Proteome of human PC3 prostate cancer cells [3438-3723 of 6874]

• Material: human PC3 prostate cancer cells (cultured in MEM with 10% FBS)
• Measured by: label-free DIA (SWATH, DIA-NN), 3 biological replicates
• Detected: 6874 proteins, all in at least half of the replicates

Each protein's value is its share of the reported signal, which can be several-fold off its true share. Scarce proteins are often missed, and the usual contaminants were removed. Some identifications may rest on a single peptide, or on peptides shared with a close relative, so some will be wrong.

3438. TSR1 – Pre-rRNA-processing protein TSR1 homolog [Q2NL82]; 34 ppm
3439. RNF214 – RING finger protein 214 [Q8ND24]; 34 ppm
3440. NOL6 – Nucleolar protein 6 [Q9H6R4]; 34 ppm
3441. YIPF5 – Protein YIPF5 [Q969M3]; 34 ppm
3442. SMN1 – Survival motor neuron protein [Q16637]; 34 ppm
3443. SRSF10 – Serine/arginine-rich splicing factor 10 [O75494]; 34 ppm
3444. GTPBP1 – GTP-binding protein 1 [O00178]; 34 ppm
3445. HSD17B7 – 3-keto-steroid reductase/17-beta-hydroxysteroid dehydrogenase 7 [P56937]; 34 ppm
3446. NUP43 – Nucleoporin Nup43 [Q8NFH3]; 34 ppm
3447. PPP2R5A – Serine/threonine-protein phosphatase 2A 56 kDa regulatory subunit alpha isoform [Q15172]; 34 ppm
3448. SELENOI – Ethanolaminephosphotransferase 1 [Q9C0D9]; 34 ppm
3449. ABCA2 – ATP-binding cassette sub-family A member 2 [Q9BZC7]; 34 ppm
3450. OSTC – Oligosaccharyltransferase complex subunit OSTC [Q9NRP0]; 34 ppm
3451. BCAS3 – BCAS3 microtubule associated cell migration factor [Q9H6U6]; 34 ppm
3452. PDPK1 – 3-phosphoinositide-dependent protein kinase 1 [O15530]; 34 ppm
3453. SRXN1 – Sulfiredoxin-1 [Q9BYN0]; 34 ppm
3454. UBQLN2 – Ubiquilin-2 [Q9UHD9]; 34 ppm
3455. AHCTF1 – Protein ELYS [Q8WYP5]; 34 ppm
3456. UBE4B – Ubiquitin conjugation factor E4 B [O95155]; 34 ppm
3457. THOC5 – THO complex subunit 5 [Q13769]; 33 ppm
3458. NOSIP – Nitric oxide synthase-interacting protein [Q9Y314]; 33 ppm
3459. VPS50 – Syndetin [Q96JG6]; 33 ppm
3460. SAAL1 – Protein SAAL1 [Q96ER3]; 33 ppm
3461. HIP1 – Huntingtin-interacting protein 1 [O00291]; 33 ppm
3462. MET – Hepatocyte growth factor receptor [P08581]; 33 ppm
3463. CENPF – Centromere protein F [P49454]; 33 ppm
3464. LEO1 – RNA polymerase-associated protein LEO1 [Q8WVC0]; 33 ppm
3465. C8orf33 – UPF0488 protein C8orf33 [Q9H7E9]; 33 ppm
3466. CCDC25 – Coiled-coil domain-containing protein 25 [Q86WR0]; 33 ppm
3467. DDX50 – ATP-dependent RNA helicase DDX50 [Q9BQ39]; 33 ppm
3468. CD46 – Membrane cofactor protein [P15529]; 33 ppm
3469. NOL10 – Nucleolar protein 10 [Q9BSC4]; 33 ppm
3470. FLOT1 – Flotillin-1 [O75955]; 33 ppm
3471. UXS1 – UDP-glucuronic acid decarboxylase 1 [Q8NBZ7]; 33 ppm
3472. DLGAP4 – Disks large-associated protein 4 [Q9Y2H0]; 33 ppm
3473. FAM177A1 – Protein FAM177A1 [Q8N128]; 33 ppm
3474. PIP4P1 – Type 1 phosphatidylinositol 4,5-bisphosphate 4-phosphatase [Q86T03]; 33 ppm
3475. RALGAPB – Ral GTPase-activating protein subunit beta [Q86X10]; 33 ppm
3476. MDP1 – Magnesium-dependent phosphatase 1 [Q86V88]; 33 ppm
3477. POLR2C – DNA-directed RNA polymerase II subunit RPB3 [P19387]; 33 ppm
3478. SWAP70 – Switch-associated protein 70 [Q9UH65]; 33 ppm
3479. RALGAPA1 – Ral GTPase-activating protein subunit alpha-1 [Q6GYQ0]; 33 ppm
3480. CETN2 – Centrin-2 [P41208]; 33 ppm
3481. CLU – Clusterin [P10909]; 33 ppm
3482. KIF1A – Kinesin-like protein KIF1A [Q12756]; 33 ppm
3483. DLG5 – Disks large homolog 5 [Q8TDM6]; 33 ppm
3484. L3HYPDH – Trans-3-hydroxy-L-proline dehydratase [Q96EM0]; 33 ppm
3485. POLDIP3 – Polymerase delta-interacting protein 3 [Q9BY77]; 33 ppm
3486. H2AC4/H2AC25/H2AC6 – Histone H2A type 1-B/E [P04908]; 33 ppm
3487. SDF2 – Stromal cell-derived factor 2 [Q99470]; 33 ppm
3488. MBD3 – Methyl-CpG-binding domain protein 3 [O95983]; 33 ppm
3489. CFDP1 – Craniofacial development protein 1 [Q9UEE9]; 33 ppm
3490. WDR12 – Ribosome biogenesis protein WDR12 [Q9GZL7]; 33 ppm
3491. RPL37A – Large ribosomal subunit protein eL43 [P61513]; 33 ppm
3492. MECR – Enoyl-[acyl-carrier-protein] reductase, mitochondrial [Q9BV79]; 33 ppm
3493. STX17 – Syntaxin-17 [P56962]; 33 ppm
3494. MIPEP – Mitochondrial intermediate peptidase [Q99797]; 33 ppm
3495. ADNP – Activity-dependent neuroprotector homeobox protein [Q9H2P0]; 33 ppm
3496. MARCHF5 – E3 ubiquitin-protein ligase MARCHF5 [Q9NX47]; 33 ppm
3497. NT5DC1 – 5'-nucleotidase domain-containing protein 1 [Q5TFE4]; 33 ppm
3498. RPS19BP1 – Active regulator of SIRT1 [Q86WX3]; 33 ppm
3499. WDR17 – WD repeat-containing protein 17 [Q8IZU2]; 33 ppm
3500. NMI – N-myc-interactor [Q13287]; 33 ppm
3501. SH3GLB2 – Endophilin-B2 [Q9NR46]; 33 ppm
3502. WDR5 – WD repeat-containing protein 5 [P61964]; 33 ppm
3503. PUS7 – Pseudouridylate synthase 7 homolog [Q96PZ0]; 33 ppm
3504. DENND10P1/DENND10 – Putative DENN domain-containing protein 10 B [Q6NSW5]; 33 ppm
3505. SIN3A – Paired amphipathic helix protein Sin3a [Q96ST3]; 33 ppm
3506. ACSF3 – Malonate--CoA ligase ACSF3, mitochondrial [Q4G176]; 33 ppm
3507. ZMYM2 – Zinc finger MYM-type protein 2 [Q9UBW7]; 33 ppm
3508. PHAF1 – Phagosome assembly factor 1 [Q9BSU1]; 33 ppm
3509. RPP14 – Ribonuclease P protein subunit p14 [O95059]; 33 ppm
3510. COMMD9 – COMM domain-containing protein 9 [Q9P000]; 33 ppm
3511. BRD4 – Bromodomain-containing protein 4 [O60885]; 33 ppm
3512. KEAP1 – Kelch-like ECH-associated protein 1 [Q14145]; 32 ppm
3513. ABCB6 – ATP-binding cassette sub-family B member 6 [Q9NP58]; 32 ppm
3514. CAVIN1 – Caveolae-associated protein 1 [Q6NZI2]; 32 ppm, found in 2 of 3
3515. EPCAM – Epithelial cell adhesion molecule [P16422]; 32 ppm
3516. CMSS1 – Protein CMSS1 [Q9BQ75]; 32 ppm
3517. NADSYN1 – Glutamine-dependent NAD(+) synthetase [Q6IA69]; 32 ppm
3518. ERCC6L – DNA excision repair protein ERCC-6-like [Q2NKX8]; 32 ppm
3519. POLR1E – DNA-directed RNA polymerase I subunit RPA49 [Q9GZS1]; 32 ppm
3520. KNTC1 – Kinetochore-associated protein 1 [P50748]; 32 ppm
3521. DNASE2 – Deoxyribonuclease-2-alpha [O00115]; 32 ppm
3522. SARG – Specifically androgen-regulated gene protein [Q9BW04]; 32 ppm
3523. GOLGA2 – Golgin subfamily A member 2 [Q08379]; 32 ppm
3524. ORMDL2 – ORM1-like protein 2 [Q53FV1]; 32 ppm
3525. SLC9A1 – Sodium/hydrogen exchanger 1 [P19634]; 32 ppm
3526. PARD6B – Partitioning defective 6 homolog beta [Q9BYG5]; 32 ppm
3527. RBBP5 – Retinoblastoma-binding protein 5 [Q15291]; 32 ppm
3528. LAMC1 – Laminin subunit gamma-1 [P11047]; 32 ppm
3529. MCM10 – Protein MCM10 homolog [Q7L590]; 32 ppm, found in 2 of 3
3530. ATXN2 – Ataxin-2 [Q99700]; 32 ppm
3531. TMEM63B – Mechanosensitive cation channel TMEM63B [Q5T3F8]; 32 ppm
3532. CHMP2B – Charged multivesicular body protein 2b [Q9UQN3]; 32 ppm
3533. STAM – Signal transducing adapter molecule 1 [Q92783]; 32 ppm
3534. RBMS1 – RNA-binding motif, single-stranded-interacting protein 1 [P29558]; 32 ppm
3535. OSBPL1A – Oxysterol-binding protein-related protein 1 [Q9BXW6]; 32 ppm
3536. UBE2G1 – Ubiquitin-conjugating enzyme E2 G1 [P62253]; 32 ppm
3537. KCNAB2 – Voltage-gated potassium channel subunit beta-2 [Q13303]; 32 ppm
3538. XYLB – Xylulose kinase [O75191]; 32 ppm
3539. TIMM21 – Mitochondrial import inner membrane translocase subunit Tim21 [Q9BVV7]; 32 ppm
3540. SMNDC1 – Survival of motor neuron-related-splicing factor 30 [O75940]; 32 ppm
3541. LLGL2 – LLGL scribble cell polarity complex component 2 [Q6P1M3]; 32 ppm
3542. EMC10 – ER membrane protein complex subunit 10 [Q5UCC4]; 32 ppm
3543. EXOSC7 – Exosome complex component RRP42 [Q15024]; 32 ppm
3544. PTPN6 – Tyrosine-protein phosphatase non-receptor type 6 [P29350]; 32 ppm
3545. PI4K2A – Phosphatidylinositol 4-kinase type 2-alpha [Q9BTU6]; 32 ppm
3546. TMEM167B – Protein kish-B [Q9NRX6]; 32 ppm
3547. RNF40 – E3 ubiquitin-protein ligase BRE1B [O75150]; 32 ppm
3548. UTP6 – U3 small nucleolar RNA-associated protein 6 homolog [Q9NYH9]; 32 ppm
3549. PNMA1 – Paraneoplastic antigen Ma1 [Q8ND90]; 32 ppm
3550. RNASEH2A – Ribonuclease H2 subunit A [O75792]; 32 ppm
3551. RPS6KB2 – Ribosomal protein S6 kinase beta-2 [Q9UBS0]; 32 ppm
3552. CNOT2 – CCR4-NOT transcription complex subunit 2 [Q9NZN8]; 32 ppm
3553. SPTLC3 – Serine palmitoyltransferase 3 [Q9NUV7]; 32 ppm
3554. PIP4P2 – Type 2 phosphatidylinositol 4,5-bisphosphate 4-phosphatase [Q8N4L2]; 32 ppm
3555. CDC42EP4 – Cdc42 effector protein 4 [Q9H3Q1]; 32 ppm
3556. WASHC3 – WASH complex subunit 3 [Q9Y3C0]; 32 ppm
3557. SLC5A3 – Sodium/myo-inositol cotransporter [P53794]; 32 ppm
3558. SGPP1 – Sphingosine-1-phosphate phosphatase 1 [Q9BX95]; 32 ppm
3559. DOP1B – Protein DOP1B [Q9Y3R5]; 32 ppm
3560. DCTPP1 – dCTP pyrophosphatase 1 [Q9H773]; 32 ppm
3561. STK38L – Serine/threonine-protein kinase 38-like [Q9Y2H1]; 32 ppm
3562. MAPK13 – Mitogen-activated protein kinase 13 [O15264]; 32 ppm
3563. CUX1 – Homeobox protein cut-like 1 [P39880]; 32 ppm
3564. XPO4 – Exportin-4 [Q9C0E2]; 32 ppm
3565. DHX16 – Pre-mRNA-splicing factor ATP-dependent RNA helicase DHX16 [O60231]; 32 ppm
3566. GNAI1 – Guanine nucleotide-binding protein G(i) subunit alpha-1 [P63096]; 32 ppm
3567. CBX5 – Chromobox protein homolog 5 [P45973]; 32 ppm
3568. LUC7L3 – Luc7-like protein 3 [O95232]; 31 ppm
3569. DHX29 – ATP-dependent RNA helicase DHX29 [Q7Z478]; 31 ppm
3570. IFT22 – Intraflagellar transport protein 22 homolog [Q9H7X7]; 31 ppm
3571. LRCH3 – DISP complex protein LRCH3 [Q96II8]; 31 ppm
3572. AMFR – E3 ubiquitin-protein ligase AMFR [Q9UKV5]; 31 ppm
3573. GOSR1 – Golgi SNAP receptor complex member 1 [O95249]; 31 ppm
3574. RPL7L1 – Ribosomal protein uL30-like [Q6DKI1]; 31 ppm
3575. PTS – 6-pyruvoyl tetrahydrobiopterin synthase [Q03393]; 31 ppm
3576. RAB43 – Ras-related protein Rab-43 [Q86YS6]; 31 ppm
3577. CFAP298 – Cilia- and flagella-associated protein 298 [P57076]; 31 ppm
3578. TRMT61B – tRNA (adenine(58)-N(1))-methyltransferase, mitochondrial [Q9BVS5]; 31 ppm
3579. PNPLA2 – Patatin-like phospholipase domain-containing protein 2 [Q96AD5]; 31 ppm
3580. MED17 – Mediator of RNA polymerase II transcription subunit 17 [Q9NVC6]; 31 ppm
3581. DIS3L2 – DIS3-like exonuclease 2 [Q8IYB7]; 31 ppm
3582. ALG9 – Alpha-1,2-mannosyltransferase ALG9 [Q9H6U8]; 31 ppm
3583. PHC2 – Polyhomeotic-like protein 2 [Q8IXK0]; 31 ppm
3584. RAB34 – Ras-related protein Rab-34 [Q9BZG1]; 31 ppm
3585. TUBGCP2 – Gamma-tubulin complex component 2 [Q9BSJ2]; 31 ppm
3586. TBC1D4 – TBC1 domain family member 4 [O60343]; 31 ppm
3587. PCCB – Propionyl-CoA carboxylase beta chain, mitochondrial [P05166]; 31 ppm
3588. UHRF1 – E3 ubiquitin-protein ligase UHRF1 [Q96T88]; 31 ppm
3589. IRF2BPL – Probable E3 ubiquitin-protein ligase IRF2BPL [Q9H1B7]; 31 ppm
3590. UBR5 – E3 ubiquitin-protein ligase UBR5 [O95071]; 31 ppm
3591. METTL26 – Methyltransferase-like 26 [Q96S19]; 31 ppm
3592. LAMA3 – Laminin subunit alpha-3 [Q16787]; 31 ppm
3593. BNIP1 – Vesicle transport protein SEC20 [Q12981]; 31 ppm
3594. SMAD4 – Mothers against decapentaplegic homolog 4 [Q13485]; 31 ppm
3595. BIRC6 – Dual E2 ubiquitin-conjugating enzyme/E3 ubiquitin-protein ligase BIRC6 [Q9NR09]; 31 ppm
3596. MPI – Mannose-6-phosphate isomerase [P34949]; 31 ppm
3597. TPM2 – Tropomyosin beta chain [P07951]; 31 ppm
3598. DSG2 – Desmoglein-2 [Q14126]; 31 ppm
3599. SLC49A4 – Solute carrier family 49 member 4 [Q96SL1]; 31 ppm
3600. ACTR10 – Actin-related protein 10 [Q9NZ32]; 31 ppm
3601. CRNKL1 – Crooked neck-like protein 1 [Q9BZJ0]; 31 ppm
3602. SCFD2 – Sec1 family domain-containing protein 2 [Q8WU76]; 31 ppm
3603. CMPK2 – UMP-CMP kinase 2, mitochondrial [Q5EBM0]; 31 ppm
3604. ABCC1 – Multidrug resistance-associated protein 1 [P33527]; 31 ppm
3605. CBS – Cystathionine beta-synthase [P35520]; 31 ppm
3606. ABCB10 – ATP-binding cassette sub-family B member 10, mitochondrial [Q9NRK6]; 31 ppm
3607. LGALSL – Galectin-related protein [Q3ZCW2]; 31 ppm
3608. LPCAT4 – Lysophospholipid acyltransferase LPCAT4 [Q643R3]; 31 ppm
3609. BLOC1S3 – Biogenesis of lysosome-related organelles complex 1 subunit 3 [Q6QNY0]; 31 ppm
3610. QRICH1 – Transcriptional regulator QRICH1 [Q2TAL8]; 31 ppm
3611. TBC1D9B – TBC1 domain family member 9B [Q66K14]; 31 ppm
3612. RAD18 – E3 ubiquitin-protein ligase RAD18 [Q9NS91]; 31 ppm
3613. MPZL1 – Myelin protein zero-like protein 1 [O95297]; 31 ppm
3614. RPRD1A – Regulation of nuclear pre-mRNA domain-containing protein 1A [Q96P16]; 31 ppm
3615. ATG16L1 – Autophagy-related protein 16-1 [Q676U5]; 31 ppm
3616. SLC30A9 – Proton-coupled zinc antiporter SLC30A9, mitochondrial [Q6PML9]; 31 ppm
3617. DNAJB12 – DnaJ homolog subfamily B member 12 [Q9NXW2]; 31 ppm
3618. NFYC – Nuclear transcription factor Y subunit gamma [Q13952]; 31 ppm
3619. CPD – Carboxypeptidase D [O75976]; 31 ppm
3620. MYO6 – Unconventional myosin-VI [Q9UM54]; 31 ppm
3621. NECAP1 – Adaptin ear-binding coat-associated protein 1 [Q8NC96]; 31 ppm
3622. ZFYVE19 – Abscission/NoCut checkpoint regulator [Q96K21]; 31 ppm
3623. S100P – Protein S100-P [P25815]; 31 ppm
3624. CLCN7 – H(+)/Cl(-) exchange transporter 7 [P51798]; 31 ppm
3625. TBC1D13 – TBC1 domain family member 13 [Q9NVG8]; 31 ppm
3626. THG1L – Probable tRNA(His) guanylyltransferase [Q9NWX6]; 31 ppm
3627. SETD3 – Actin-histidine N-methyltransferase [Q86TU7]; 31 ppm
3628. RALB – Ras-related protein Ral-B [P11234]; 31 ppm
3629. EXOSC4 – Exosome complex component RRP41 [Q9NPD3]; 31 ppm
3630. NUDT16 – U8 snoRNA-decapping enzyme [Q96DE0]; 31 ppm
3631. CDC73 – Parafibromin [Q6P1J9]; 31 ppm
3632. SPIRE1 – Protein spire homolog 1 [Q08AE8]; 31 ppm
3633. UBE2T – Ubiquitin-conjugating enzyme E2 T [Q9NPD8]; 31 ppm
3634. USP16 – Ubiquitin carboxyl-terminal hydrolase 16 [Q9Y5T5]; 31 ppm
3635. CLP1 – Polyribonucleotide 5'-hydroxyl-kinase Clp1 [Q92989]; 31 ppm
3636. GLRX5 – Glutaredoxin-related protein 5, mitochondrial [Q86SX6]; 31 ppm
3637. SPRYD7 – SPRY domain-containing protein 7 [Q5W111]; 31 ppm
3638. MAPK9 – Mitogen-activated protein kinase 9 [P45984]; 31 ppm
3639. TPBG – Trophoblast glycoprotein [Q13641]; 31 ppm
3640. RABL6 – Rab-like protein 6 [Q3YEC7]; 31 ppm
3641. TRIM3 – Tripartite motif-containing protein 3 [O75382]; 31 ppm
3642. ACAD10 – Acyl-CoA dehydrogenase family member 10 [Q6JQN1]; 31 ppm
3643. EML3 – Echinoderm microtubule-associated protein-like 3 [Q32P44]; 31 ppm
3644. TPM1 – Tropomyosin alpha-1 chain [P09493]; 31 ppm
3645. BAG5 – BAG family molecular chaperone regulator 5 [Q9UL15]; 31 ppm
3646. PTTG1IP – Pituitary tumor-transforming gene 1 protein-interacting protein [P53801]; 31 ppm
3647. RBKS – Ribokinase [Q9H477]; 30 ppm
3648. CDH1 – Cadherin-1 [P12830]; 30 ppm
3649. RAB29 – Ras-related protein Rab-7L1 [O14966]; 30 ppm
3650. ZNF326 – DBIRD complex subunit ZNF326 [Q5BKZ1]; 30 ppm
3651. NUB1 – NEDD8 ultimate buster 1 [Q9Y5A7]; 30 ppm
3652. BPHL – Serine hydrolase BPHL [Q86WA6]; 30 ppm
3653. CBX4 – E3 SUMO-protein ligase CBX4 [O00257]; 30 ppm
3654. SNTB1 – Beta-1-syntrophin [Q13884]; 30 ppm
3655. MGLL – Monoglyceride lipase [Q99685]; 30 ppm
3656. DPCD – Protein DPCD [Q9BVM2]; 30 ppm
3657. HDHD2 – Haloacid dehalogenase-like hydrolase domain-containing protein 2 [Q9H0R4]; 30 ppm
3658. POLR2G – DNA-directed RNA polymerase II subunit RPB7 [P62487]; 30 ppm
3659. CAPN7 – Calpain-7 [Q9Y6W3]; 30 ppm
3660. WDR48 – WD repeat-containing protein 48 [Q8TAF3]; 30 ppm
3661. CDC20 – Cell division cycle protein 20 homolog [Q12834]; 30 ppm
3662. NDUFAB1 – Acyl carrier protein, mitochondrial [O14561]; 30 ppm, found in 2 of 3
3663. RANBP17 – Ran-binding protein 17 [Q9H2T7]; 30 ppm
3664. NAGLU – Alpha-N-acetylglucosaminidase [P54802]; 30 ppm
3665. LTN1 – E3 ubiquitin-protein ligase listerin [O94822]; 30 ppm
3666. NCKIPSD – NCK-interacting protein with SH3 domain [Q9NZQ3]; 30 ppm
3667. VPS33B – Vacuolar protein sorting-associated protein 33B [Q9H267]; 30 ppm
3668. WDR46 – WD repeat-containing protein 46 [O15213]; 30 ppm
3669. NKRF – NF-kappa-B-repressing factor [O15226]; 30 ppm
3670. SEC14L2 – SEC14-like protein 2 [O76054]; 30 ppm
3671. FIBP – Acidic fibroblast growth factor intracellular-binding protein [O43427]; 30 ppm
3672. LEMD3 – Inner nuclear membrane protein Man1 [Q9Y2U8]; 30 ppm
3673. FGF2 – Fibroblast growth factor 2 [P09038]; 30 ppm
3674. CCNK – Cyclin-K [O75909]; 30 ppm
3675. RAF1 – RAF proto-oncogene serine/threonine-protein kinase [P04049]; 30 ppm
3676. PUS1 – Pseudouridylate synthase 1 homolog [Q9Y606]; 30 ppm
3677. WRNIP1 – ATPase WRNIP1 [Q96S55]; 30 ppm
3678. TMEM63A – Mechanosensitive cation channel TMEM63A [O94886]; 30 ppm
3679. TRAPPC2L – Trafficking protein particle complex subunit 2-like protein [Q9UL33]; 30 ppm
3680. UVRAG – UV radiation resistance-associated gene protein [Q9P2Y5]; 30 ppm
3681. MLPH – Melanophilin [Q9BV36]; 30 ppm
3682. RCC1L – RCC1-like G exchanging factor-like protein [Q96I51]; 30 ppm
3683. MGAT1 – Alpha-1,3-mannosyl-glycoprotein 2-beta-N-acetylglucosaminyltransferase [P26572]; 30 ppm
3684. TOMM22 – Mitochondrial import receptor subunit TOM22 homolog [Q9NS69]; 30 ppm
3685. TSEN54 – tRNA-splicing endonuclease subunit Sen54 [Q7Z6J9]; 30 ppm
3686. NUDT6 – Nucleoside diphosphate-linked moiety X motif 6 [P53370]; 30 ppm
3687. GAK – Cyclin-G-associated kinase [O14976]; 30 ppm
3688. TRAPPC9 – Trafficking protein particle complex subunit 9 [Q96Q05]; 30 ppm
3689. PI4KB – Phosphatidylinositol 4-kinase beta [Q9UBF8]; 30 ppm
3690. NUP58 – Nucleoporin p58/p45 [Q9BVL2]; 30 ppm
3691. RWDD1 – RWD domain-containing protein 1 [Q9H446]; 30 ppm
3692. KIF2A – Kinesin-like protein KIF2A [O00139]; 30 ppm
3693. SAMD8 – Sphingomyelin synthase-related protein 1 [Q96LT4]; 30 ppm
3694. GIT2 – ARF GTPase-activating protein GIT2 [Q14161]; 30 ppm
3695. TGFBRAP1 – Transforming growth factor-beta receptor-associated protein 1 [Q8WUH2]; 30 ppm
3696. TANC1 – Protein TANC1 [Q9C0D5]; 30 ppm
3697. CCND1 – G1/S-specific cyclin-D1 [P24385]; 30 ppm
3698. PRKAB1 – 5'-AMP-activated protein kinase subunit beta-1 [Q9Y478]; 30 ppm
3699. BABAM2 – BRISC and BRCA1-A complex member 2 [Q9NXR7]; 30 ppm
3700. TNFRSF21 – Tumor necrosis factor receptor superfamily member 21 [O75509]; 30 ppm
3701. POLR1G – DNA-directed RNA polymerase I subunit RPA34 [O15446]; 30 ppm
3702. TIMP1 – Metalloproteinase inhibitor 1 [P01033]; 30 ppm
3703. ASCC2 – Activating signal cointegrator 1 complex subunit 2 [Q9H1I8]; 30 ppm
3704. FBXW11 – F-box/WD repeat-containing protein 11 [Q9UKB1]; 30 ppm
3705. NEDD1 – Protein NEDD1 [Q8NHV4]; 29 ppm
3706. RHOF – Rho-related GTP-binding protein RhoF [Q9HBH0]; 29 ppm
3707. INTS1 – Integrator complex subunit 1 [Q8N201]; 29 ppm
3708. PITPNC1 – Cytoplasmic phosphatidylinositol transfer protein 1 [Q9UKF7]; 29 ppm
3709. PIGK – GPI-anchor transamidase [Q92643]; 29 ppm
3710. PDZD11 – PDZ domain-containing protein 11 [Q5EBL8]; 29 ppm
3711. B3GAT3 – Galactosylgalactosylxylosylprotein 3-beta-glucuronosyltransferase 3 [O94766]; 29 ppm
3712. KIF16B – Kinesin-like protein KIF16B [Q96L93]; 29 ppm
3713. MRPL54 – Large ribosomal subunit protein mL54 [Q6P161]; 29 ppm
3714. PHLDA2 – Pleckstrin homology-like domain family A member 2 [Q53GA4]; 29 ppm
3715. TRUB2 – Pseudouridylate synthase TRUB2, mitochondrial [O95900]; 29 ppm
3716. ASDURF – ASNSD1 upstream open reading frame protein [L0R819]; 29 ppm
3717. BDH1 – D-beta-hydroxybutyrate dehydrogenase, mitochondrial [Q02338]; 29 ppm
3718. FDX1 – Adrenodoxin, mitochondrial [P10109]; 29 ppm
3719. BIN1 – Myc box-dependent-interacting protein 1 [O00499]; 29 ppm
3720. ANKRD13A – Ankyrin repeat domain-containing protein 13A [Q8IZ07]; 29 ppm
3721. CHURC1 – Protein Churchill [Q8WUH1]; 29 ppm
3722. MPG – DNA-3-methyladenine glycosylase [P29372]; 29 ppm
3723. CLASP2 – CLIP-associating protein 2 [O75122]; 29 ppm